# Nucleoside diphosphate kinase (LOC_Os10g41410), Oryza sativa

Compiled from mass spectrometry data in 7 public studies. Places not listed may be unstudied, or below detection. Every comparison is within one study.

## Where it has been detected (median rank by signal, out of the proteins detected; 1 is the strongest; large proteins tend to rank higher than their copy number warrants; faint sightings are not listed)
* shoot [#230 of 4300 (1 study)]
* shoot (Oryza sativa with Rhizoctonia solani) [#240 of 4300 (1 study)]
* leaf (Oryza sativa with Schizotetranychus oryzae) [#160 of 510 (1 study)]
* leaf [#380 of 2900 (3 studies, 220 to 1200)]
* anther [#350 of 1700 (1 study)]
* seedling [#760 of 4200 (1 study)]
* leaf (Oryza sativa with Magnaporthe oryzae) [#810 of 2300 (1 study)]

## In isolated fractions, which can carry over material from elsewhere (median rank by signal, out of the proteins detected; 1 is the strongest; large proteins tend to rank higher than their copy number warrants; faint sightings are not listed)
* shoot, extracellular vesicles (Oryza sativa with Rhizoctonia solani) [#450 of 3300 (1 study)]
* leaf, plasma membrane [#350 of 2000 (1 study)]
* leaf sheath, plasma membrane [#370 of 1900 (1 study)]
* shoot, extracellular vesicles [#730 of 3900 (1 study)]

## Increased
* leaves of greenhouse-grown Oryza sativa cv. Nipponbare plants; Schizotetranychus oryzae infestation vs control: 1.6-fold (n=3)

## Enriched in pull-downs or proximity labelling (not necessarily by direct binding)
* pull-downs from native extracts of 2-week-old rice seedlings; pull-down from GPX1-overexpressing line vs wild type: 3.8-fold (n=3)